5564226 40S ribosomal protein S17 in Aedes aegypti

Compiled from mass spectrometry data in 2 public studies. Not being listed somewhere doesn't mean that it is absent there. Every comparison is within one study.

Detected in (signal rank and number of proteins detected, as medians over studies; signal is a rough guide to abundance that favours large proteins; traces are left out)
- adult female; #100 of 450 (1 study)
- larva; #170 of 860 (1 study)
- embryo (Aedes aegypti with Wolbachia pipientis); #420 of 1000 (1 study)
- testis (Aedes aegypti with Wolbachia pipientis); #720 of 2400 (1 study)